ZMO1071 (MiaB-like tRNA modifying enzyme), Zymomonas mobilis

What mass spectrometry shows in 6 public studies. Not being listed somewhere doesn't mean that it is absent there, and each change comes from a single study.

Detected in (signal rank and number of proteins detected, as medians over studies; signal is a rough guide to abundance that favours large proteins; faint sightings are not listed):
  cultured cells; rank 680 of 1500 (6 studies, 590 to 1100)

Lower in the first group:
  cellobiose-adapted growth vs glucose growth [cell pellets of Zymomonas mobilis ZM4 expressing Caulobacter crescentus glycosyl hydrolase GH3]: 1.6× (n=3)
  aerobic vs anaerobic growth, rich medium, stationary phase [Zymomonas mobilis ZM4 cells grown in rich medium with glucose]: 1.8× (n=3)
  ammonium-limited shift to N2 fixation (2 h) vs ammonium-replete control at 2 h [anaerobic minimal-medium cultures of Zymomonas mobilis ZM4 grown on glucose]: 1.8× (n=2)
  6 h vs first sample during ammonium-limited shift to N2 fixation [anaerobic minimal-medium cultures of Zymomonas mobilis ZM4 grown on glucose]: 3.5× (n=3)